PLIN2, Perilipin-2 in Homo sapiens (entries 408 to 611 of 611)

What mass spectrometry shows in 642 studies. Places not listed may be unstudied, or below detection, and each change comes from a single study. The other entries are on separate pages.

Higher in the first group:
  CR-1-31-B (10 nM, 36 h) vs DMSO, in BRAF-inhibitor-resistant human A375R melanoma cells selected with PLX4032: 2.7-fold (n=4)
  actinomycin D + nutlin-3a vs untreated, in human A549 lung carcinoma cells (lysate): 14-fold (n=3)
  NS1 G184R vs NS1 G184 virus (F103/M106 background), in human A549 cells: quantified only in FM G184R (n=6)
  NS1 G184R vs NS1 G184 virus (dsRNA-binding mutant, F103/M106 background), in human A549 cells: quantified only in dsRBD mutant FM G184R (n=6)
  triciribine (6 h) vs DMSO (6 h), in human ALL-SIL T-cell acute lymphoblastic leukemia cells: 1.3-fold (n=4)
  LPS (24 h) vs untreated, in differentiated polarized monolayers of human ARPE-19 cells: 1.5-fold (n=3)
  osteogenic induction for 14 days vs growth medium (day 0), mock control cells, in human ASC/TERT1 adipose-derived mesenchymal stem cells carrying an empty vector: 5.1-fold (n=3)
  osteogenic induction for 14 days vs growth medium (day 0), control shRNA cells, in human ASC/TERT1 adipose-derived mesenchymal stem cells carrying a control shRNA vector: 4.5-fold (n=3)
  SARS-CoV-2 infection vs mock, in primary human brain astrocytes cultured from healthy cortical tissue: 1.8-fold (n=3)
  HIV-1 and SARS-CoV-2 co-infection vs mock, in primary human brain astrocytes cultured from healthy cortical tissue: 1.4-fold (n=3)
  EBV infection (2 days) vs uninfected, in primary B cells isolated from human peripheral blood and cultured: 4.7-fold (n=3)
  EBV infection (4 days) vs uninfected, in primary B cells isolated from human peripheral blood and cultured: 6.7-fold (n=3)
  EBV infection (7 days) vs uninfected, in primary B cells isolated from human peripheral blood and cultured: 8.2-fold (n=3)
  EBV infection (14 days) vs uninfected, in primary B cells isolated from human peripheral blood and cultured: 8.6-fold (n=3)
  EBV infection (28 days) vs uninfected, in primary B cells isolated from human peripheral blood and cultured: 7.9-fold (n=3)
  24 h after induction vs uninduced, both DMSO vehicle, in chromatin fraction of human BLaER1 cells: 2.4-fold (n=3)
  ML-792 (SUMOi) vs DMSO, 24 h after induction, in chromatin fraction of human BLaER1 cells: 2.3-fold (n=3)
  adipogenic differentiation (14 days) vs undifferentiated, in human bone marrow-derived mesenchymal stromal cells expanded in culture: 2.6-fold (n=5)
  paraquat (100 µM, 24 h) vs untreated, in primary human brain microvascular endothelial cells: quantified only in paraquat (n=3)
  20 µM E2 vs untreated, in human BT474 breast cancer cells: 2.2-fold (n=4)
  BT-549 triple-negative breast cancer cells vs non-tumorigenic MCF-10A cells, in human BT-549 breast cancer cells vs human MCF-10A breast epithelial cells: 7.6-fold (n=9)
  3D culture vs 2D culture, in human C3A hepatocellular carcinoma cells: 2.4-fold (n=3)
  hESC-macrophage engraftment vs no macrophages, day 3, in engineered cardiac microtissues from human embryonic stem cell-derived cardiomyocytes and fibroblasts: 4.9-fold (n=7)
  colorectal cancer tumor vs adjacent normal tissue, in colon tissue from colorectal cancer patients: 2.2-fold (n=45)
  Torin plus ATR inhibitor vs Torin alone, in cultured human cells (FamC set): 1.3-fold (n=4)
  cysteine vs untreated, in human cultured cells: 3.5-fold (n=3)
  conversion into adipocyte-like cells vs non-converted fibroblasts, in normal human dermal fibroblasts cultured in vitro: 19-fold (n=6)
  embryoid bodies vs iPSCs, in embryoid bodies differentiated from human hi12 iPSCs vs human hi12 induced pluripotent stem cells: 5.7-fold (n=3)
  embryoid body differentiation vs undifferentiated stem cells, in embryoid bodies differentiated from human H9 embryonic stem cells vs human H9 embryonic stem cells: 2-fold (n=3)
  embryoid body differentiation vs undifferentiated stem cells, in embryoid bodies differentiated from human HS980 embryonic stem cells vs human HS980 embryonic stem cells: 4.2-fold (n=3)
  UVA irradiation (7 days) vs unirradiated, in primary normal human epidermal keratinocytes (NHEK) expanded in culture: quantified only in UVA 7 d (n=3)
  orthochromatic stage vs polychromatophilic stage, in FACS-sorted erythroid cells from in vitro differentiation of human CD34+ hematopoietic stem and progenitor cells: 38-fold (n=4)
  HSV-1 infection 72 h vs 0 h, in human gingival fibroblasts cultured in vitro: 1.8-fold (n=3)
  gefitinib-resistant HCC827/GR vs parental HCC827, in human HCC827 lung adenocarcinoma cells: 1.8-fold (n=3)
  auxin-induced UPF1 depletion (12 h) vs DMSO, in human HCT116 cells with auxin-inducible degron-tagged UPF1: 1.8-fold (n=3)
  auxin-induced UPF1 depletion (15 h) vs DMSO, in human HCT116 cells with auxin-inducible degron-tagged UPF1: 3.3-fold (n=5)
  auxin-induced UPF1 depletion (18 h) vs DMSO, in human HCT116 cells with auxin-inducible degron-tagged UPF1: 4-fold (n=5)
  auxin-induced UPF1 depletion (24 h) vs DMSO, in human HCT116 cells with auxin-inducible degron-tagged UPF1: 4.9-fold (n=4)
  0.2 mM palmitic acid (24 h) vs BSA vehicle, in human HCT116 colon cancer cells: 4.7-fold (n=6)
  oleic acid vs vehicle, in human HEK-293 cells: 1.9-fold (n=3)
  oleic acid plus FAC vs FAC alone, in human HEK-293 cells: 2-fold (n=3)
  doxycycline-induced SPG7 E409Q vs uninduced (DMSO), in human HEK cells with inducible His-tagged SPG7: 4-fold (n=5)
  chronic heat stress 39 °C for 4 days vs 37 °C, Hsp90α knockout, in human HEK293T cells: 2.1-fold (n=3)
  chronic heat stress 39 °C for 4 days vs 37 °C, Hsp90β knockout, in human HEK293T cells: 3.1-fold (n=3)
  MG132 vs DMSO in complete medium, in human HEK293T cells: 2.6-fold (n=4)
  MG132 vs DMSO in cysteine-free medium, in human HEK293T cells: 2.6-fold (n=4)
  MARCHF6 knockout vs non-targeting control, in human HEK293T cells: 1.8-fold (n=3)
  5 µM tebufenpyrad vs DMSO control, 24 h, in differentiated human HepaRG liver cells: 1.7-fold (n=3)
  10 µM tebufenpyrad vs DMSO control, 24 h, in differentiated human HepaRG liver cells: 1.8-fold (n=3)
  10 µM tebufenpyrad vs DMSO, 24 h, in differentiated human HepaRG liver cells: 2.5-fold (n=3)
  day 12 of HC3X differentiation vs day 0 undifferentiated, in human induced pluripotent stem cells undergoing hepatogenic differentiation: 2.7-fold (n=4)
  two weeks vs one week in culture, untreated, in 3D spheroids of primary human hepatocytes: 2.4-fold (n=3)
  serum-free substitute vs fetal bovine serum at seeding, 1 week culture, in 3D spheroids of primary human hepatocytes: 6-fold (n=4)
  serum-free substitute vs fetal bovine serum at seeding, 2 weeks culture, in 3D spheroids of primary human hepatocytes: 2.4-fold (n=4)
  serum-free substitute vs fetal bovine serum at seeding, 3 weeks culture, in 3D spheroids of primary human hepatocytes: 2.7-fold (n=4)
  oleic and palmitic acid (1 day) vs no fatty acids, in 3D spheroids of human HepG2/C3A hepatocyte cells grown in rotary bioreactors for 21 days: 1.6-fold (n=3)
  HCMV infection (48 h) vs mock, in ZAP knockout cells, in human HFF-1 foreskin fibroblasts: 1.7-fold (n=4)
  MG132 (from 2 h after infection) vs no MG132, in vaccinia virus infection at 12 h, in human HFFF-TERT fibroblasts: 1.6-fold (n=3)
  Torin2 (24 h) vs DMSO, in human HMC3 microglial cells: 2.9-fold (n=3)
  PHD2 and GSTP1 double knockout vs control, in human HT29 colorectal cancer cells: 5.3-fold (n=3)
  hypoxia (24 h) vs normoxia, both vehicle control, in human HUVEC-CS endothelial cells cultured in SILAC medium: 3.9-fold (n=3)
  DMAG-17 (3 days) vs untreated, in proliferative early-passage human IMR90 lung fibroblasts: 1.7-fold (n=3)
  8 uM Bortezomib (4 h) vs untreated, senescent cells, in human IMR90 lung fibroblasts: 1.8-fold (n=4)
  induced hepatocytes vs iPSCs, both control, in induced hepatocytes differentiated from human iPSCs in culture vs human induced pluripotent stem cells: 32-fold (n=5)
  day 2 vs day 0 of neuronal differentiation, in H9 human embryonic stem cells differentiating into induced neurons by NGN2 induction: 1.5-fold (n=2)
  day 4 vs day 0 of neuronal differentiation, in H9 human embryonic stem cells differentiating into induced neurons by NGN2 induction: 2-fold (n=2)
  day 4 of differentiation vs day 0 iPSCs, in human Ff-I01 iPSCs differentiated into hepatocyte-like cells in 2D culture: 3.4-fold (n=2)
  day 7 of differentiation vs day 0 iPSCs, in human Ff-I01 iPSCs differentiated into hepatocyte-like cells in 2D culture: 2.6-fold (n=3)
  day 9 of differentiation vs day 0 iPSCs, in human Ff-I01 iPSCs differentiated into hepatocyte-like cells in 2D culture: 2.5-fold (n=3)
  day 11 of differentiation vs day 0 iPSCs, in human Ff-I01 iPSCs differentiated into hepatocyte-like cells in 2D culture: 3.4-fold (n=3); this study has 3 more such comparisons
  basal-out suspension culture vs Matrigel culture, both in differentiation medium for 6 days, in human jejunal enteroids derived from adult stem cells: 2.6-fold (n=4)
  apical-out suspension culture vs Matrigel culture, both in differentiation medium for 6 days, in human jejunal enteroids derived from adult stem cells: 5.3-fold (n=4)
  CTL019 CAR-T cells (3 days) vs no CAR-T cells, non-targeting control, in human JeKo-1 mantle cell lymphoma cells with CRISPR activation: 1.7-fold (n=3)
  chronic BRAF-inhibitor resistant vs parental, both DMSO-treated, in human K029A melanoma cells: 12-fold (n=3)
  pitavastatin plus GGPP vs pitavastatin alone, in BRAF-inhibitor resistant cells, in human K029A melanoma cells: 1.4-fold (n=3)
  PMA vs untreated, in SNORD91A-inactivated cells, in human K562 cells with SNORD91A gene inactivated: quantified only in SNORD91A KO PMA (n=4)
  LIN28A overexpression vs empty vector, in human K562 cells stably transduced with a lentiviral vector: 1.5-fold (n=3)
  10-fold excess cysteine vs complete medium (24 h), in human K562 cells: 1.5-fold (n=4)
  hepatocellular carcinoma vs intrahepatic cholangiocarcinoma on normal liver, in fresh-frozen tumour tissue from patients with liver or bile duct cancers: 2.8-fold (n=6)
  hepatocellular carcinoma tumor vs matched adjacent non-tumor tissue, in liver tissue of hepatocellular carcinoma patients: 2.5-fold (n=8)
  liver metastasis vs normal adjacent colon mucosa, in liver tissue of patients with metastatic colorectal cancer vs colon tissue of patients with metastatic colorectal cancer: 11-fold (n=4)
  free fatty acids vs normal medium, in 3D primary human hepatocyte liver spheroids: 1.8-fold (n=6)
  lung tumor vs normal tumor-adjacent tissue, in lung tissue of non-small cell lung cancer patients: 2.5-fold (n=25)
  large cell carcinoma vs adenocarcinoma, in early-stage non-small cell lung cancer tumours: 1.6-fold (n=22)
  co-culture with neural progenitor cells vs spheroids alone, in human MCF-7 breast cancer cells FACS-sorted from 3D spheroids: 1.4-fold (n=4)
  IFNγ (250 U/ml, 48 h) vs untreated, in human MD55A3 melanoma cells: 3.2-fold (n=2)
  palbociclib (7 days) vs DMSO, in serum-containing medium, in human MDA-MB-231 breast cancer cells: 2.5-fold (n=2)
  palbociclib (7 days) vs DMSO, serum-free medium for the last 24 h, in human MDA-MB-231 breast cancer cells: 3.6-fold (n=3)
  Melbourne Medium vs conventional DMEM, both in 2D culture, in human MDA-MB-231 breast cancer cells: quantified only in 2D Melbourne (n=4)
  100 nM crenolanib vs DMSO control, in human MOLM-14 acute myeloid leukemia cells: 1.7-fold (n=3)
  crenolanib plus HPI-1 combination vs DMSO control, in human MOLM-14 acute myeloid leukemia cells: 1.4-fold (n=3)
  metformin vs no metformin, both with IFN-gamma, in human monocyte-derived macrophages: 10-fold (n=8)
  compound T (48 h) vs DMSO, in human NCI-H660 cells: 1.9-fold (n=3)
  re-adherent cells vs spheroids, in human epithelial ovarian cancer cells: 1.5-fold (n=3)
  sotorasib plus JWJ-01-306 vs sotorasib alone (5 days), in human pancreatic ductal adenocarcinoma cells: 1.7-fold (n=3)
  5 uM brequinar (24 h) vs DMSO, in human PaTu-8988T pancreatic cancer cells: 1.6-fold (n=3)
  compound T (48 h) vs DMSO, in human PC3 cells: 8.1-fold (n=3)
  β-boswellic acid (50 µM, 48 h) vs untreated, in human PC-3 prostate cancer cells: 1.6-fold (n=3)
  hypoxia (1% O2, 24 h) vs normoxia (20% O2, 24 h), in primary proximal tubular epithelial cells cultured from human kidney: 2-fold (n=3)
  palbociclib alone (enlarged) vs palbociclib plus Torin1 for 6 days, in human RPE1 cells arrested in G1 with palbociclib: 2.4-fold (n=3)
  enlarged cells vs contact-inhibited cells, both in palbociclib for 6 days, in human RPE1 cells arrested in G1 with palbociclib: 2.4-fold (n=3)
  10 µM TBBPA vs DMSO (8 days), in in vitro differentiated human SGBS adipocytes: 3.5-fold (n=4)
  retinoic acid (7 days) vs vehicle, in human SH-SY5Y neuroblastoma cells: quantified only in RA 7 d (n=3)
  FT671 vs DMSO, undifferentiated, in human SH-SY5Y neuroblastoma cells: quantified only in Undiff FT671 (n=3)
  retinoic acid in 3% FBS for 6 days vs undifferentiated, in human SH-SY5Y neuroblastoma cells: 3.6-fold (n=3)
  retinoic acid then retinoic acid plus TPA in 3% FBS for 6 days vs undifferentiated, in human SH-SY5Y neuroblastoma cells: 3.2-fold (n=3)
  3% FBS vs 10% FBS, both with retinoic acid for 6 days, in human SH-SY5Y neuroblastoma cells: 2.8-fold (n=3)
  lapatinib plus human serum vs lapatinib alone, in human SK-BR-3 breast cancer cells: 1.7-fold (n=2)
  3D culture vs 2D culture, in human SK-HEP-1 hepatocellular carcinoma cells: 4-fold (n=4)
  7 days after wounding vs 1 day after wounding, in full-thickness skin biopsies from leg wounds of healthy older adults: 1.4-fold (n=14)
  imidazo-pyrazole 3e (72 h) vs DMSO (72 h), in human SK-MEL-28 melanoma cells: 13-fold (n=2)
  hypoxia vs normoxia, both at pH 7.4, in human SW1222 colorectal cancer cells: 2.5-fold (n=3)
  hypoxia vs normoxia, both at pH 6.4, in human SW1222 colorectal cancer cells: 1.8-fold (n=3)
  oxaliplatin vs untreated, both with OGT knockdown, in human SW620 colorectal cancer cells: 4-fold (n=3)
  SW620 vs SW480 cells, in human SW620 colorectal adenocarcinoma cells vs human SW480 colorectal adenocarcinoma cells: 1.5-fold (n=3)
  chronic vs acute stimulation at day 8, in in vitro stimulated primary human T cells: 3.9-fold (n=3)
  Semliki Forest virus infection vs mock, in human THP-1 cells: 1.5-fold (n=4)
  PMA-differentiated M0 macrophages vs undifferentiated THP-1 monocytes, in PMA-differentiated human THP-1 macrophages vs human THP-1 cells: 12-fold (n=3)
  DON vs untreated, in human U1 promonocytic cells latently infected with HIV-1: 3-fold (n=3)
  DON plus prostratin vs untreated, in human U1 promonocytic cells latently infected with HIV-1: 3.7-fold (n=3)
  EL133 vs Bardoxolone, in human U2OS cells: 1.5-fold (n=4)
  DON vs untreated, in human U937 promonocytic cells: 2.8-fold (n=3)
  DON plus prostratin vs untreated, in human U937 promonocytic cells: 3.1-fold (n=3)
  aging vs control, in human WI-38 fibroblast cells: 3.4-fold

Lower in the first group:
  A922500 (DGAT1 inhibitor, 72 h) vs untreated, in human A375 melanoma cells: 1.9-fold (n=3)
  PR8 wild-type influenza A virus infection vs mock, in human A549 cells: quantified only in mock (n=6)
  FLAG-PLIN5 overexpression vs FLAG-β-Gal expression, in human AC16 cardiomyocyte cells stably transduced with FLAG-tagged transgenes: 3-fold (n=3)
  adrenocortical tumour vs normal adrenal tissue, in adrenal gland tissue from children: 1.8-fold (n=32)
  quiescent (G0) vs cycling (G1), in human acute myeloid leukemia cells sorted by cell-cycle state: 1.9-fold (n=3)
  day 43 vs day 0 of differentiation, in human cerebral organoids derived from stem cells: 3.7-fold (n=4)
  day 70 vs day 0 of differentiation, in human cerebral organoids derived from stem cells: 4.1-fold (n=4)
  day 120 vs day 0 of differentiation, in human cerebral organoids derived from stem cells: 3.8-fold (n=4)
  0.3 µM Compound X (18 h) vs DMSO vehicle, in primary human intrahepatic cholangiocytes grown in culture: 1.7-fold (n=3)
  1 µM Compound X (18 h) vs DMSO vehicle, in primary human intrahepatic cholangiocytes grown in culture: 1.9-fold (n=3)
  3 µM Compound X (18 h) vs DMSO vehicle, in primary human intrahepatic cholangiocytes grown in culture: 1.9-fold (n=3)
  covalent PIN1 inhibitor CL71 vs DMSO, in cultured human cells: 1.4-fold (n=2)
  covalent PIN1 inhibitor CL74 vs DMSO, in cultured human cells: 1.4-fold (n=2)
  100 µM vemurafenib vs DMSO control (1 h), in cultured human dermal microvascular endothelial cells from foreskin: 2.3-fold (n=3)
  BRG1 knockout after 8 months vs early time point, in human HCT116 colorectal cancer cells: 1.6-fold (n=2)
  CSC-enriched spheroids in serum-free 3D culture vs adherent parental cells in serum-containing medium, in human HCT116 colorectal cancer cells: 3.8-fold (n=3)
  MLN4924 (2 µM, 24 h) vs DMSO, in human HEK293T cells: 2.2-fold (n=3)
  day 11 vs day 7 of culture, in human hematopoietic stem cells cultured ex vivo: quantified only in Day 7 (n=4)
  high-dose deoxynivalenol vs DMSO vehicle, in differentiated human HepaRG hepatocyte-like cells: 1.5-fold (n=4)
  HNF4A DNA-binding domain deletion vs wild type, at day 9, in hepatic progenitor cells (day 9 of differentiation) derived from human embryonic stem cells: 5.5-fold (n=4)
  HNF4A SUMO consensus motif mutant (K365R, D367A) vs wild type, at day 9, in hepatic progenitor cells (day 9 of differentiation) derived from human embryonic stem cells: 1.6-fold (n=4)
  HNF4A DNA-binding domain deletion vs wild type, at day 16, in immature hepatocytes (day 16 of differentiation) derived from human embryonic stem cells: 5.9-fold (n=4)
  Zika virus infection vs mock, in empty-vector control cells, in human Huh7.5 hepatoma cells transduced with lentivirus: 1.7-fold (n=4)
  day 7 vs day 0 of differentiation, in human imBMEP-A immortalized bone marrow erythroid progenitor cells: 2.4-fold (n=8)
  serum starvation (0.01% FBS, 1 day) vs complete medium, in proliferative early-passage human IMR90 lung fibroblasts: 11-fold (n=3)
  replicative senescent vs proliferative cells, in human IMR90 lung fibroblasts: 2.8-fold (n=4)
  replicative senescence vs proliferative, in human IMR90 lung fibroblasts: 1.7-fold (n=4)
  day 6 vs day 0 of neuronal differentiation, in H9 human embryonic stem cells differentiating into induced neurons by NGN2 induction: 1.4-fold (n=2)
  day 8 vs day 0 of neuronal differentiation, in H9 human embryonic stem cells differentiating into induced neurons by NGN2 induction: 4.5-fold (n=2)
  day 10 vs day 0 of neuronal differentiation, in H9 human embryonic stem cells differentiating into induced neurons by NGN2 induction: 5-fold (n=2)
  day 12 vs day 0 of neuronal differentiation, in H9 human embryonic stem cells differentiating into induced neurons by NGN2 induction: 5.7-fold (n=2)
  iPSC 201B7 vs parental dermal fibroblasts, in human induced pluripotent stem cells 201B7 vs human dermal fibroblasts HDF1388 in culture: 2.2-fold (n=3)
  day 60 vs day 5 of maturation, cTnC D65A mutant, in human iPSC-derived cardiomyocytes: 15-fold (n=3)
  passage 0 vs day 17 of differentiation, in human induced pluripotent stem cells differentiated into keratinocytes in culture: 1.7-fold (n=5)
  day 34 vs day 22 of differentiation, in kidney organoids differentiated from human induced pluripotent stem cells: 1.6-fold (n=3)
  TGF-β for 48 h (samples labelled tgfb_1ug) vs untreated, in primary human kidney proximal tubular epithelial cells (hTECs) expanded in culture: 1.3-fold (n=3)
  TGF-β for 48 h (samples labelled tgfb_2ug) vs untreated, in primary human kidney proximal tubular epithelial cells (hTECs) expanded in culture: 1.3-fold (n=3)
  differentiation day 3 (72 h) vs proliferating myoblasts (day -1), in immortalized human KM155C25 skeletal muscle satellite cells: 1.4-fold (n=3)
  differentiation day 4 (96 h) vs proliferating myoblasts (day -1), in immortalized human KM155C25 skeletal muscle satellite cells: 1.7-fold (n=3)
  autoimmune hepatitis vs metabolic dysfunction-associated steatotic liver disease, in liver tissue of adults: 3-fold (n=15)
  TGFb vs serum-free medium alone, in human LX2 hepatic stellate cells: 1.9-fold (n=3)
  CD44 siRNA knockdown vs control, in human MDA-MB-231 breast cancer cells: 1.7-fold (n=3)
  DOT1L inhibitor plus EZH2 inhibitor vs DMSO, in human OCI-Ly18 diffuse large B cell lymphoma cells: 1.5-fold (n=4)
  doxycycline-induced CDS2 knockout vs DMSO vehicle, in human OMM2.5 uveal melanoma cells expressing Cas9 with a doxycycline-inducible CDS2 sgRNA: 1.5-fold (n=3)
  wheldone (1 µM, 24 h) vs DMSO, in human OVCAR3 ovarian cancer cells: 2.2-fold (n=3)
  ZNF217 knockout vs wild type, in human RC-K8 lymphoma cell clones: 1.7-fold (n=4)
  day 3 vs day 0 of neuronal induction, 2D culture, in human ReNcell neural stem cells differentiated into neurons: 2-fold (n=2)
  day 8 vs day 0 of neuronal induction, 2D culture, in human ReNcell neural stem cells differentiated into neurons: 2.4-fold (n=2)
  day 18 vs day 0 of neuronal induction, 2D culture, in human ReNcell neural stem cells differentiated into neurons: 1.8-fold (n=2)
  day 18 vs day 0 of neuronal induction, 3D culture, in human ReNcell neural stem cells differentiated into neurons: 1.7-fold (n=2)
  48 h after enzymatic dissociation vs undissociated monolayer, in human induced pluripotent stem cell-derived retinal pigment epithelium monolayers: 1.3-fold (n=3)
  vemurafenib-resistant vs vemurafenib-sensitive parental cells, in human RKO colon carcinoma cells: 2.4-fold (n=7)
  heterozygous USP7 knockout vs wild type, differentiated, in human SH-SY5Y neuroblastoma cells: 7.3-fold (n=3)
  retinoic acid then retinoic acid plus TPA in 10% FBS for 6 days vs undifferentiated, in human SH-SY5Y neuroblastoma cells: 1.5-fold (n=3)
  differentiation for 10 days vs undifferentiated, wild type, in human SH-SY5Y neuroblastoma cells: 2-fold (n=3)
  MVA infection (12 h) vs mock-infected (12 h), in PMA-differentiated human THP-1 macrophages: 1.6-fold (n=2)
  MVA infection with cytosine arabinoside (12 h) vs mock-infected (12 h), in PMA-differentiated human THP-1 macrophages: 1.5-fold (n=2)
  M1-like polarization (IFN-gamma + LPS) vs M0 macrophages, in PMA-differentiated human THP-1 macrophages: 1.9-fold (n=3)
  32 °C vs 37 °C in non-silencing control cells, in human U-2 OS osteosarcoma cells: 1.5-fold (n=4)
  etoposide-resistant WERI-ETOR vs parental WERI-RB1, in human WERI-RB1 retinoblastoma cells: 5.9-fold (n=5)

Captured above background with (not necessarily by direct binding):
  pac-17-HDHA probe with UV vs without UV, in primary human M2 macrophages differentiated from monocytes with M-CSF, probe pull-downs: 4.7-fold (n=3)
  673A-Ald probe pull-down vs DMSO no-probe control, in streptavidin pull-downs from human cells with doxycycline-induced NRAS Q61R expression after 14 days of senescence induction: 2.7-fold (n=4)
  673A-MA probe pull-down vs DMSO no-probe control, in streptavidin pull-downs from human cells with doxycycline-induced NRAS Q61R expression after 14 days of senescence induction: 6.8-fold (n=4)
  HILPDA-TurboID pull-down vs NES-TurboID pull-down, in streptavidin pull-downs from human RCC4 clear cell renal carcinoma cells expressing TurboID fusions: quantified only in HILPDA bait (n=2)
  probe 2 vs Navtemadlin alone without probe, in streptavidin-enriched proteins from human SJSA-1 cells photo-crosslinked with clickable probes: quantified only in Probe 2 (n=4)

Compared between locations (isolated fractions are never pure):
  late vs early endosomes, infected without amphotericin B, in Homo sapiens A549 cells: 5.4-fold higher (n=3)
  membrane/organelle fraction vs cytosol, resting cells, in Homo sapiens CD4+ T cells: 2.5-fold higher (n=3)
  cultured fibroblasts vs cultured keratinocytes, in Homo sapiens: 9.8-fold higher (n=5)
  embryonic stem cells vs foreskin fibroblasts, in Homo sapiens: 30-fold higher (n=3)
  fibroblasts vs embryonic stem cells, in Homo sapiens: 3.8-fold lower (n=3)
  foreskin fibroblasts vs H9 embryonic stem cells, in Homo sapiens: 1.6-fold higher (n=3)
  foreskin fibroblasts vs HS980 embryonic stem cells, in Homo sapiens: 1.7-fold higher (n=3)
  HepG2 cells vs PH5CH hepatocytes, in Homo sapiens: 8.1-fold higher (n=3)
  Huh-7 Lunet hepatoma cells vs HEK293 cells, in Homo sapiens: quantified only in Huh-7 Lunet (n=4)
  left atrium vs left ventricle, in human heart tissue biopsies from patients undergoing mitral valve surgery: 41-fold lower (n=3)
  liver sinusoidal endothelial cells vs hepatocytes, in Homo sapiens: 19-fold lower (n=3)
  subacromial bursa vs supraspinatus tendon, in Homo sapiens: 1.9-fold lower (n=7)
  fibroblast-like synoviocytes vs mesenchymal stromal cells, in Homo sapiens: 7.7-fold lower (n=5)

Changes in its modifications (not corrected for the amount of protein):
  K204 GlyGly(K) remnant of ubiquitin and ISG15 conjugation (Q99541): ISG15 knockdown vs control, in lipid droplets isolated from oleic acid-treated, Mycobacterium tuberculosis-infected human THP-1 macrophages: 2.1-fold higher (n=3)
  K265 GlyGly(K) remnant of ubiquitin and ISG15 conjugation (Q99541): ISG15 knockdown vs control, in lipid droplets isolated from oleic acid-treated, Mycobacterium tuberculosis-infected human THP-1 macrophages: 1.8-fold higher (n=3)